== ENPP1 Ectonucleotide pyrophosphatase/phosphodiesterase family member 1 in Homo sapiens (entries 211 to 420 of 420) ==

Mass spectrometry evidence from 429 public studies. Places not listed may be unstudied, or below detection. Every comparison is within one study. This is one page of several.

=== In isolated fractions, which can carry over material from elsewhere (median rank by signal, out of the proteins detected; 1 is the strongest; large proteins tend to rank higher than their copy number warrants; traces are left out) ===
T128 cells, cell surface [#160 of 2800 (1 study)]
PANC-1 cells, cell surface [#140 of 1400 (1 study)]
LAPC-4 cells, extracellular vesicles [#350 of 5600 (1 study)]
MDA-MB-231 cells, extracellular vesicles [#190 of 1500 (4 studies, 120 to 310)]
pancreatic stellate cells, cell surface [#220 of 1800 (1 study)]
carotid atherosclerotic plaque, extracellular vesicles [#180 of 1100 (1 study)]
MCF10A cells, extracellular vesicles [#210 of 1000 (1 study)]
fibroblasts, organelles [#540 of 6700 (1 study)]
fibroblasts, organelles (Homo sapiens with Murine respirovirus) [#570 of 6700 (1 study)]
MDA-MB-231 cells, culture medium [#380 of 3000 (1 study)]
HepG2 cells, mitochondria [#290 of 1700 (1 study)]
PANC-1 cells, extracellular vesicles [#400 of 2500 (1 study)]
fibroblasts, nucleus (Homo sapiens with Murine respirovirus) [#700 of 6600 (1 study)]
HEK293T cells, extracellular vesicles [#420 of 2100 (3 studies, 250 to 500)]
fibroblasts, nucleus [#770 of 6600 (1 study)]
virions (Zaire ebolavirus with Homo sapiens) [#550 of 3300 (1 study)]
plasma cells, cell surface [#580 of 3500 (1 study)]
Expi293F cells, extracellular vesicles [#520 of 2900 (1 study)]
aorta, heparin cation exchange peak [#440 of 1900 (1 study)]
fibroblasts, mitochondria [#510 of 2300 (1 study)]
amniotic fluid, extracellular vesicles [#700 of 4100 (2 studies, 510 to 890)]
HEK293T cells, culture medium [#440 of 1600 (1 study)]
Huh7 cells, cytoplasm [#940 of 5700 (1 study)]
myoblasts, membranes [#690 of 3000 (1 study)]
lung adenocarcinoma cell lines, membranes [#600 of 2200 (1 study)]
HEK293T cells, REEP5-positive ER membrane vesicles [#790 of 3700 (1 study)]
MCF-7 cells, extracellular vesicles [#590 of 2000 (1 study)]
virions (Human betaherpesvirus 5 with Homo sapiens) [#700 of 2800 (1 study)]
Man-13 embryonic stem cells, culture medium [#680 of 2300 (1 study)]
SEM cells, cell surface [#690 of 2400 (1 study)]
MRC-5 cells, membranes [#770 of 2800 (1 study)]
liver, microsomes [#900 of 3800 (1 study)]
fibroblasts, mitochondria-enriched membranes [#810 of 3100 (1 study)]
HEK293 cells, mitochondria [#1100 of 5200 (4 studies, 480 to 1500)]
metastatic melanoma tissue, extracellular vesicles [#1300 of 6000 (1 study)]
NCCIT cells, membranes [#1000 of 3400 (1 study)]
glioblastoma cells, mitochondria-associated membranes [#1900 of 7500 (1 study)]

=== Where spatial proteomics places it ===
plasma membrane [Flp-In 293 cells, MRC-5 cells, fibroblasts, U2OS cells, HCC827 cells, NCI-H322 cells, HEK293 cells, SGBS adipocytes, SGBS preadipocytes, iNeurons]

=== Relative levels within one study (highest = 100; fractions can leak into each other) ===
bone cancer cell lines 100, liver cancer cell lines 58, central nervous system cancer cell lines 52, soft tissue cancer cell lines 44, down to autonomic ganglia cancer cell lines 5
RERF-LC-KJ cells 100, PC-3 cells 9
MCF7 cells 100, HCC1569 cells 89, BT-549 cells 71, SK-BR-3 cells 50, down to HCC1937 cells 30
HCC1419 cells 100, MCF7 cells 47, T47D cells 32, MDA-MB-157 cells 30, down to HCC38 cells 14
MDA-MB-231 cells 100, SUM185PE cells 99, BT-549 cells 55, MDA-MB-453 cells 48, down to HCC1937 cells 33
hepatocytes 100, Kupffer cells 3, hepatic stellate cells 2, liver sinusoidal endothelial cells 1
induced pluripotent stem cells 100, RKO cells 16, HT-29 cells 9
KOPN-8 cells cell surface 100, SEM cells cell surface 12, RS4;11 cells cell surface 4, SUP-B15 cells cell surface 4, down to BV-173 cells cell surface 1
KOPN-8 cells 100, Kasumi-2 cells 46, NALM-16 cells 41, MHH-CALL-3 cells 36, down to 697 cells 11
TT cells 100, KYSE-270 cells 61, SU.86.86 cells 2
fractions of trophectoderm stem cells: extracellular vesicles 100
HEK293T cells 100, RPE1 cells 95, U2OS cells 46, HCT116 cells 36
Huh7 cells 100, HepG2 cells 74, Hep3B cells 27, HuH-1 cells 15, down to PLC/PRF/5 cells 1
HepG2 cells 100, GAMG cells 11, HEK293 cells 6, MCF7 cells 4, down to Jurkat cells 1
Huh7 cells 100, HepG2 cells 73, Hep3B cells 27, HuH-1 cells 15, down to PLC/PRF/5 cells 1
GIN31 cells 100, GIN8 cells 49, astrocytes 25
GIN8 cells membranes 100, GIN31 cells membranes 87, astrocytes membranes 35, GIN28 cells membranes 24
fractions of neural stem cells: nucleus 100, whole 51, cytosol 41
fractions of DiFi cells: extracellular vesicles 100, heavy extracellular vesicles 7
fractions of HEK293T cells: REEP5-positive ER membrane vesicles 100, microsomes 32, whole 14

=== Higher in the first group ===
human 1BR3-hTERT immortalized fibroblasts; 6 Gy irradiation (48 h) vs untreated, in PBRM1 knockout cells: 1.6× (n=2)
human A549 lung epithelial cells carrying an ISG15-promoter Renilla reporter (AIR cells); IFN-beta deltaS13 10x vs mock: 1.5× (n=3)
albumin-depleted amniotic fluid from pregnant women; about 31-33 weeks vs about 20 weeks of gestation: 2.4× (n=7)
primary human brain astrocytes cultured from healthy cortical tissue; SARS-CoV-2 infection vs mock: 1.4× (n=3)
primary human brain astrocytes cultured from healthy cortical tissue; HIV-1 and SARS-CoV-2 co-infection vs mock: 1.4× (n=3)
human bone marrow-derived mesenchymal stromal cells expanded in culture; adipogenic differentiation (14 days) vs undifferentiated: 3.7× (n=5)
surgically resected breast tissue from patients with triple-negative breast cancer; triple-negative breast tumor vs matched adjacent non-tumor tissue: 2.2× (n=9)
human C3A hepatocellular carcinoma cells; 3D culture vs 2D culture: 1.7× (n=3)
cultured human cells; STM METTL3 inhibitor vs DMSO: 1.7× (n=4)
adipocytes differentiated in culture from stromal vascular fraction cells of human subcutaneous adipose tissue; rosiglitazone vs solvent control: 2.1× (n=7)
human H9 embryonic stem cells grown on Matrigel after passage on mouse feeder fibroblasts; DAP5 shRNA knockdown vs non-targeting shRNA: 1.7× (n=4)
human EW-3 Ewing sarcoma cells with doxycycline-inducible EWSR1-ERG shRNA; doxycycline-induced EWSR1-ERG knockdown vs untreated: 2.2× (n=3)
human HCC827 lung adenocarcinoma cells; gefitinib-resistant HCC827/GR vs parental HCC827: quantified only in GR resistant (n=3)
human HEK293 cells; MRPS27 knockout vs wild type: 1.9× (n=4)
extracellular vesicles from human HEK-293T cells; TSPAN2 overexpression vs CD63 overexpression: 1.5× (n=3)
human HEK293T cells; cysteine-free medium vs complete medium (24 h): 1.6× (n=4)
immature hepatocytes (day 16 of differentiation) derived from human embryonic stem cells; HNF4A DNA-binding domain deletion vs wild type, at day 16: 1.9× (n=4)
small extracellular vesicles from the supernatant of human iPSC-derived astrocytes; TNFα and IL-1β stimulation (14 days) vs unstimulated: 4.4× (n=5)
human induced pluripotent stem cells differentiated into keratinocytes in culture; passage 0 vs day 17 of differentiation: 1.8× (n=5)
human Ff-I01 iPSCs differentiated into hepatocyte-like cells in 2D culture; day 13 of differentiation vs day 0 iPSCs: 3× (n=3)
human Ff-I01 iPSCs differentiated into hepatocyte-like cells in 2D culture; day 17 of differentiation vs day 0 iPSCs: 4.3× (n=2)
human Ff-I01 iPSCs differentiated into hepatocyte-like cells in 2D culture; day 21 of differentiation vs day 0 iPSCs: 3× (n=3)
human Jurkat T cells; activation for 18 h vs unstimulated: 1.7× (n=3)
kidney organoids differentiated from human induced pluripotent stem cells; day 34 vs day 22 of differentiation: 2× (n=3)
fresh-frozen tumour tissue from patients with liver or bile duct cancers; hepatocellular carcinoma vs intrahepatic cholangiocarcinoma on normal liver: 2.1× (n=6)
cytosolic fraction of human MB135 myoblasts with inducible PABPN1 Ala16; doxycycline-induced expanded PABPN1 (Ala16) vs vehicle: 2.1× (n=3)
human MCF-7 breast cancer cells; FGF2 (24 h) vs control: quantified only in FGF2 24 h (n=3)
human MCF-7 breast cancer cells; FGF4 (24 h) vs control: quantified only in FGF4 24 h (n=3)
human MCF7 breast cancer cells; STARD7 shRNA knockdown vs control shRNA: 1.5× (n=3)
human MCF7 breast cancer cells; long-term estrogen-deprived (LTED) vs parental, both serum-starved and unstimulated: 2.2× (n=3)
human MCF7 breast cancer cells; long-term estrogen-deprived (LTED) cells in their own estrogen-free medium vs parental cells in normal medium: 3.4× (n=3)
human MCF7 breast cancer cells; long-term estrogen deprivation vs parental regular medium: 4.1× (n=3)
human MDA-MB-231 breast cancer cells vs human MCF-10A breast epithelial cells; MDA-MB-231 triple-negative breast cancer cells vs non-tumorigenic MCF-10A cells: 7.5× (n=9)
human MDA-MB-231 triple-negative breast cancer cells; radioresistant vs parental (radiosensitive): 2.7× (n=3)
pancreatic cells differentiated in vitro from human embryonic stem cell line HUES8; day 59 duct-like organoids vs day 13 pancreatic progenitors: 1.5× (n=3)
human PaTu-8988T pancreatic cancer cells; 5 uM brequinar (24 h) vs DMSO: 1.5× (n=3)
human POE Ewing sarcoma cells with doxycycline-inducible EWSR1-FLI1 shRNA; doxycycline-induced EWSR1-FLI1 knockdown vs untreated: 1.5× (n=3)
human SK-MEL-2 melanoma cells; CDS2 knockout vs control sgRNA: 1.9× (n=4)

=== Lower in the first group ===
human A549 lung adenocarcinoma cells; bleomycin (60 ug/mL, 72 h) vs DMSO control: 1.6× (n=5)
adrenal gland tissue from children; adrenocortical tumour vs normal adrenal tissue: 3.2× (n=32)
extracellular vesicles isolated from human amniotic fluid; term vs second trimester gestation: 4.3× (n=6)
human ASC/TERT1 adipose-derived mesenchymal stem cells carrying an empty vector; osteogenic induction for 14 days vs growth medium (day 0), mock control cells: 2.9× (n=3)
human ASC/TERT1 adipose-derived mesenchymal stem cells carrying a control shRNA vector; osteogenic induction for 14 days vs growth medium (day 0), control shRNA cells: 2.3× (n=3)
10-week cortical organoids differentiated from human induced pluripotent stem cells vs human induced pluripotent stem cells (UCLiOO017-A-1 line); cortical organoids (IDMA medium) vs undifferentiated iPSCs: quantified only in iPSC (n=3)
human cultured cells; cysteine vs untreated: 1.6× (n=3)
embryoid bodies differentiated from human hi12 iPSCs vs human hi12 induced pluripotent stem cells; embryoid bodies vs iPSCs: 2.5× (n=3)
embryoid bodies differentiated from human H9 embryonic stem cells vs human H9 embryonic stem cells; embryoid body differentiation vs undifferentiated stem cells: 1.6× (n=3)
human EW-7 Ewing sarcoma cells with doxycycline-inducible EWSR1-FLI1 shRNA; doxycycline-induced EWSR1-FLI1 knockdown vs untreated: 1.7× (n=3)
microdissected parenchymal regions of pancreas from pancreatic ductal adenocarcinoma patients; neoplastic parenchyma vs histologically healthy acinar parenchyma: 3.1× (n=9)
hepatic progenitor cells (day 9 of differentiation) derived from human embryonic stem cells; HNF4A DNA-binding domain deletion vs wild type, at day 9: 1.9× (n=4)
hepatic progenitor cells (day 9 of differentiation) derived from human embryonic stem cells; HNF4A SUMO consensus motif mutant (K365R, D367A) vs wild type, at day 9: 1.8× (n=4)
human HFF-1 foreskin fibroblasts; HCMV infection (72 h) vs mock, in ZAP knockout cells: 1.7× (n=4)
human HT-1080 cells; NCGC-6782 (1 µM, 24 h) vs DMSO: 1.8× (n=4)
human HT-1080 cells; PSTK knockout vs wild type: 4.4× (n=5)
human HT-1080 cells; PSTK knockout vs wild type, both treated with BSO: 4.5× (n=5)
human Huh7 cells; 10 µM DUBTAC A1 (48 h) vs DMSO: 2.4× (n=3)
NP-40-insoluble fraction of human IMR90 lung fibroblasts; replicative senescent vs proliferative, both ATP-supplemented: 1.6× (n=4)
NP-40-soluble fraction of human IMR90 lung fibroblasts; replicative senescent vs proliferative: 1.9× (n=4)
NP-40-soluble fraction of human IMR90 lung fibroblasts; replicative senescent vs proliferative, both ATP-supplemented: 2.2× (n=4)
total lysate of human IMR90 lung fibroblasts; replicative senescent vs proliferative: 1.8× (n=4)
proliferative early-passage human IMR90 lung fibroblasts; Inflachromene (5 days) vs untreated: 3.4× (n=3)
proliferative early-passage human IMR90 lung fibroblasts; serum starvation (0.01% FBS, 1 day) vs complete medium: 2× (n=3)
proliferative early-passage human IMR90 lung fibroblasts; hydrogen peroxide (2 h, lysed 24 h later) vs untreated: 1.6× (n=3)
human IMR90 lung fibroblasts; replicative senescence vs proliferative: 1.7× (n=4)
human IMR90 lung fibroblasts; replicative senescence vs proliferative, both treated with 8 uM Bortezomib for 4 h: 1.7× (n=4)
induced hepatocytes differentiated from human iPSCs in culture vs human induced pluripotent stem cells; induced hepatocytes vs iPSCs, both control: 2.4× (n=5)
human hiPSC-derived Ngn2-induced neurons vs human hiPSCs; Ngn2-induced neurons (18 days) vs hiPSCs: 320× (n=2)
H9 human embryonic stem cells differentiating into induced neurons by NGN2 induction; day 1 vs day 0 of neuronal differentiation: 2× (n=2)
H9 human embryonic stem cells differentiating into induced neurons by NGN2 induction; day 2 vs day 0 of neuronal differentiation: 2.3× (n=2)
H9 human embryonic stem cells differentiating into induced neurons by NGN2 induction; day 4 vs day 0 of neuronal differentiation: 2.9× (n=2)
H9 human embryonic stem cells differentiating into induced neurons by NGN2 induction; day 6 vs day 0 of neuronal differentiation: 3.9× (n=2); this study has 3 more such comparisons
human iPSC-derived cells carrying doxycycline-inducible NGN2, cultured feeder-free; day 7 of neuronal induction vs undifferentiated iPSCs: 2.8× (n=3)
human iPSC-derived cells carrying doxycycline-inducible NGN2, cultured feeder-free; day 14 of neuronal induction vs undifferentiated iPSCs: 2.5× (n=3)
infrarenal abdominal aorta tissue from human adults; aneurysm tissue without thrombus vs control aorta: 4.9× (n=5)
human iPSC-derived cardiomyocytes; day 60 vs day 5 of maturation, wild type: quantified only in WT day 5 (n=3)
human iPSC-derived cardiomyocytes; day 60 vs day 5 of maturation, cTnC D65A mutant: quantified only in D65A day 5 (n=3)
human KOLF2.1J iPSCs differentiated into neurons in culture; day 3 of neuronal differentiation vs undifferentiated iPSCs: 3.4× (n=5)
human KOLF2.1J iPSCs differentiated into neurons in culture; day 7 of neuronal differentiation vs undifferentiated iPSCs: 5.5× (n=5)
human KOLF2.1J iPSCs differentiated into neurons in culture; day 10 of neuronal differentiation vs undifferentiated iPSCs: 9.8× (n=5)
human KOLF2.1J iPSCs differentiated into neurons in culture; day 14 of neuronal differentiation vs undifferentiated iPSCs: 10× (n=5); this study has 2 more such comparisons
human Ff-I01 iPSCs differentiated into hepatocyte-like cells in 2D culture; day 7 of differentiation vs day 0 iPSCs: 1.5× (n=3)
human JMSU1 bladder cancer cells; erdafitinib-resistant vs parental: 2.3× (n=3)
human K029A melanoma cells; chronic BRAF-inhibitor resistant vs parental, both DMSO-treated: 1.7× (n=3)
immortalized human KM155C25 skeletal muscle satellite cells; differentiation day 1 (24 h) vs proliferating myoblasts (day -1): 1.4× (n=3)
immortalized human KM155C25 skeletal muscle satellite cells; differentiation day 2 (48 h) vs proliferating myoblasts (day -1): 1.6× (n=3)
immortalized human KM155C25 skeletal muscle satellite cells; differentiation day 3 (72 h) vs proliferating myoblasts (day -1): 1.8× (n=3)
immortalized human KM155C25 skeletal muscle satellite cells; differentiation day 4 (96 h) vs proliferating myoblasts (day -1): 1.8× (n=3)
liver tissue from patients with hepatocellular carcinoma; hepatocellular carcinoma tumor vs adjacent non-tumor tissue: 2.4× (n=124)
formalin-fixed paraffin-embedded liver tissue from patients with hepatocellular carcinoma; lymphocyte-rich hepatocellular carcinoma vs adjacent normal tissue: 3.5× (n=13)
RIPA-soluble protein fraction of human liver tissue; severe alcohol-related hepatitis vs healthy liver: 1.8× (n=11)
membrane proteins from human lung adenocarcinoma cell lines; CL1-5 cell line vs CL1-0 cell line: 1.9× (n=3)
human MDA-MB-231 breast cancer cells; palbociclib (7 days) vs DMSO, serum-free medium for the last 24 h: 1.4× (n=3)
serum-free culture medium of human MDA-MB-231 breast cancer cells; palbociclib (7 days) vs DMSO: 1.5× (n=3)
human MDA-MB-231 breast cancer cells; BMH-21 (18 h) vs untreated: 1.5× (n=5)
primary human myotubes differentiated in culture from skeletal muscle myoblasts in serum-free medium; IGF1 supplementation vs none, day 3 of differentiation: 1.8× (n=4)
primary human myotubes differentiated in culture from skeletal muscle myoblasts in serum-free medium; day 10 vs day 1 of differentiation, without IGF1: 4.4× (n=4)
primary human myotubes differentiated in culture from skeletal muscle myoblasts in serum-free medium; day 10 vs day 1 of differentiation, with IGF1: 4.5× (n=4)
formalin-fixed paraffin-embedded pancreas tissue from people; acinar cell carcinoma vs normal: 28× (n=9)
formalin-fixed paraffin-embedded pancreas tissue from people; pancreatoblastoma vs normal: 98× (n=9)
formalin-fixed paraffin-embedded pancreas tissue from people; pancreatic ductal adenocarcinoma vs normal: 18× (n=9)
formalin-fixed paraffin-embedded pancreas tissue from people; pancreatoblastoma vs acinar cell carcinoma: 3.4× (n=10)
human RD-ES Ewing sarcoma cells with doxycycline-inducible EWSR1-FLI1 shRNA; doxycycline-induced EWSR1-FLI1 knockdown vs untreated: 2× (n=3)
human induced pluripotent stem cell-derived retinal pigment epithelium monolayers; 12 h after enzymatic dissociation vs undissociated monolayer: 1.5× (n=3)
human induced pluripotent stem cell-derived retinal pigment epithelium monolayers; 48 h after enzymatic dissociation vs undissociated monolayer: 1.6× (n=3)
in vitro differentiated human SGBS adipocytes; 10 µM TBBPS vs DMSO (4 days): 1.5× (n=4)
in vitro differentiated human SGBS adipocytes; rosiglitazone vs DMSO (8 days): 2.1× (n=3)
in vitro differentiated human SGBS adipocytes; 10 µM TBBPS vs DMSO (8 days): 2× (n=4)
in vitro differentiated human SGBS adipocytes; 10 µM TCBPA vs DMSO (8 days): 1.6× (n=4)
in vitro differentiated human SGBS adipocytes; 10 µM TCBPS vs DMSO (8 days): 2.1× (n=4)
human U-2 OS osteosarcoma cells; 32 °C vs 37 °C in non-silencing control cells: 1.6× (n=4)

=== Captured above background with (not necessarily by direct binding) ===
anti-FLAG pull-downs from human AC16 cardiomyocytes; FLAG-PLIN5 pull-down vs FLAG-β-Gal pull-down: quantified only in PLIN5 wt IP (n=3)
anti-FLAG pull-downs from human AC16 cardiomyocytes; FLAG-PLIN5(Δ461-463) pull-down vs FLAG-β-Gal pull-down: quantified only in PLIN5 Δ461-463 IP (n=3)
streptavidin pull-downs of surface proximity-biotinylated proteins from human BLM melanoma cells; anti-PD-L1 proximity biotinylation pull-down vs IgG1 isotype control: 3.9× (n=3)
avidin pull-downs from cultured human epithelial cells surface-labelled on ice; furan-biotin BF with NBS oxidation vs DMSO only: quantified only in BF + NBS (n=3)
avidin pull-downs from cultured human epithelial cells surface-labelled on ice; furan-biotin BF6 with NBS oxidation vs DMSO only: quantified only in BF6 + NBS (n=3)
extracellular vesicles from primary human dermal fibroblasts cultured in serum-free medium vs conditioned medium of primary human dermal fibroblasts cultured in serum-free medium; extracellular vesicles vs conditioned medium: quantified only in DF vesicles (n=3)
Strep-Tactin pull-downs from human HEK293 Jump-In cells expressing Strep-HA tagged bait; SLC6A8 wild-type pull-down vs GFP alone: quantified only in SLC6A8 WT (n=2)
cell surface of human 293T cells; biotinylated glycoproteins vs non-biotinylated background, parental cells: 760× (n=4)
cell surface of human 293T cells; biotinylated glycoproteins vs non-biotinylated background, TECPR2 mutant cells: 2400× (n=4)
streptavidin pull-downs of biotinylated proteins from human HEK293T cells transiently expressing APEX2 fusion proteins; GPER1-APEX2 proximity labelling vs APEX2-NES control: 2.5× (n=3)
streptavidin pull-downs of biotinylated proteins from human HEK293T cells transiently expressing APEX2 fusion proteins; GPER1-APEX2 with estradiol vs APEX2-NES control: 3× (n=3)
anti-FLAG pull-downs from human HEK293T cells co-expressing PLD3 and FICD; PLD3-FLAG pull-down vs untagged PLD3 control: quantified only in PLD3-FLAG bait (n=3)
anti-TOPBP1 or control IgG pull-downs from human HEK293TN cells; anti-TOPBP1 pull-down vs control IgG pull-down: quantified only in TOPBP1 IP (n=9)
lysates of interferon-treated, differentiated HBV-replicating HepG2H1.3 cells, pulled down with streptavidin beads; double-stranded DNA oligomer 033 pull-down vs beads only: 18× (n=4)
streptavidin pull-downs of cell-surface proximity-labelled human MEL562 melanoma cells; TLR7 probe vs IgG control: 49× (n=3)
surface-biotinylated proteins from human U-87 MG glioblastoma cells; biotin-labelled surface pull-down vs no-biotin control: quantified only in U87 biotin (n=3)
streptavidin pull-downs from human U87MG glioma cells; surface-biotinylated capture vs control capture, hypoxia: quantified only in Surface hypoxia (n=3)
streptavidin pull-downs from human U87MG glioma cells; endocytosed biotinylated capture vs control capture, hypoxia: quantified only in Endocytosed hypoxia (n=3)

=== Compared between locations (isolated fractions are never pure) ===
Homo sapiens; primary adipocytes vs stromal vascular fraction: 1.5× higher (n=7)
guanidine-HCl extracts of thoracic aortic aneurysm tissue from patients; heparin cation exchange peak vs protein extract: 2.8× higher (n=4)
extracellular vesicles isolated by density gradient from postmortem brain tissue of individuals with Alzheimer's disease; density fraction 7 (mitochondria-enriched EVs) vs fraction 4 (endo-lysosomal-enriched EVs): 1.8× lower (n=8)
extracellular vesicles isolated by density gradient from postmortem brain tissue of individuals with Alzheimer's disease; density fraction 8 vs fraction 1: 2.8× lower (n=5)
Homo sapiens; cultured fibroblasts vs cultured keratinocytes: quantified only in fibroblasts (n=5)
conditioned medium of human DiFi colorectal cancer cells grown in a 3D hollow-fiber bioreactor; heavy EVs vs small EVs: 5.6× lower (n=4)
conditioned medium of human DiFi colorectal cancer cells grown in a 3D hollow-fiber bioreactor; non-vesicular fraction vs small EVs: quantified only in Small EVs (n=4)
Homo sapiens; foreskin fibroblasts vs HS980 embryonic stem cells: 1.6× lower (n=3)
human HEK293T cells expressing cleavable epitope-tagged REEP5; microsomes vs cell lysate: 2.1× higher (n=3)
Homo sapiens; hepatic stellate cells vs hepatocytes: 48× lower (n=3)
Homo sapiens; HepG2 cells vs PH5CH hepatocytes: 49× higher (n=3)
Homo sapiens; HT-29 cells vs iPSCs: 11× lower (n=3)
extracellular vesicles from conditioned medium of human Jurkat cells; 100,000 g pellet vs 10,000 g pellet: 2.4× higher (n=3)
Homo sapiens; liver sinusoidal endothelial cells vs hepatocytes: 110× lower (n=3)
human neural stem cells; nucleus vs whole cell input: 1.9× higher (n=4)
human neural stem cells; nucleus vs cytosol: 2.3× higher (n=4)
Homo sapiens; ductal organoids vs exocrine tissue: quantified only in Exocrine tissue (n=2)
Homo sapiens; islets vs exocrine tissue, non-pregnant: 2.1× lower (n=6)
Homo sapiens; RKO cells vs iPSCs: 5.9× lower (n=3)
Homo sapiens cell surface; RS4;11 B-ALL cells vs EBV B lymphoblastoid cells: quantified only in RS4;11 (n=3)
Homo sapiens; subacromial bursa vs supraspinatus tendon: 2.9× lower (n=7)
Homo sapiens trophectoderm stem cells; extracellular vesicles vs whole cell lysate: quantified only in EVs (n=6)

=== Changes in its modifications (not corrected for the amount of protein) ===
T256 phosphorylation (P22413): human ML-1 cells; 10% serum (10 min) vs untreated: 90× lower (n=4)
Y75 phosphorylation (P22413): human BT-474 cells; 10% serum (10 min) vs untreated: 28× lower (n=4)